**Rattus norvegicus Bridge-like lipid transfer protein family member 3B (Bltp3b)**

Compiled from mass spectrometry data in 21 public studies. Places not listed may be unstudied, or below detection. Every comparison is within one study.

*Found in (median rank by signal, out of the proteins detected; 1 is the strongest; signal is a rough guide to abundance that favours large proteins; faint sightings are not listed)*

* frontal cortex [no. 2100 of 5800 (2 studies, 2000 to 2100)]
* medial prefrontal cortex [no. 1900 of 4500 (1 study)]
* hippocampus [no. 2200 of 5600 (5 studies, 1800 to 3600)]
* cerebellum molecular layer [no. 2800 of 5100 (1 study)]
* medial amygdala [no. 2600 of 4500 (1 study)]
* nucleus accumbens [no. 3200 of 5900 (2 studies, 1800 to 4600)]
* cerebellar white matter [no. 2900 of 4900 (1 study)]
* INS-1E cells [no. 4200 of 10000 (1 study)]
* brain [no. 3500 of 6100 (2 studies, 2600 to 4300)]
* cortical neurons [no. 3100 of 4700 (1 study)]
* spinal cord [no. 3900 of 6700 (2 studies, 3000 to 4800)]
* liver [no. 3800 of 5600 (2 studies, 2700 to 4900)]

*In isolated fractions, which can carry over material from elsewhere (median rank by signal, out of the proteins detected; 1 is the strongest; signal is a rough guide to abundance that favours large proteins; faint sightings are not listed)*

* INS-1E cells, cytoplasm [no. 1800 of 6800 (1 study)]

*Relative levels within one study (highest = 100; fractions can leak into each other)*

* fractions of INS-1E cells: cytoplasm 100, whole 28, membranes 14, nucleus 5

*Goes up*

* pregnancy (day 18 of gestation) vs non-pregnant [liver of adult female Wistar rats]: 1.5x (n=7)

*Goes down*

* MCAO with 14 days reperfusion vs sham [right cerebral cortex of adult rats]: 1.8x (n=4)

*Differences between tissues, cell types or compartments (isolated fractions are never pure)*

* cytoplasm vs total lysate [Rattus norvegicus INS-1E cells]: 2.7x higher (n=3)
* membrane fraction vs total lysate [Rattus norvegicus INS-1E cells]: 2.5x lower (n=3)
* nucleus vs total lysate [Rattus norvegicus INS-1E cells]: 5.1x lower (n=3)

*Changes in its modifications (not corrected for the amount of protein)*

* S952 phosphorylation (M0R8V0): berberine vs untreated [differentiated rat L6 myotubes]: 3.4x higher (n=4)
* S952 phosphorylation (M0R8V0): DNP vs untreated [differentiated rat L6 myotubes]: 4.2x higher (n=4)
* S952 phosphorylation (M0R8V0): aripiprazole vs untreated [differentiated rat L6 myotubes]: 4.2x higher (n=4)
* S952 phosphorylation (M0R8V0): hyperosmotic stress vs untreated [differentiated rat L6 myotubes]: 5.6x higher (n=3)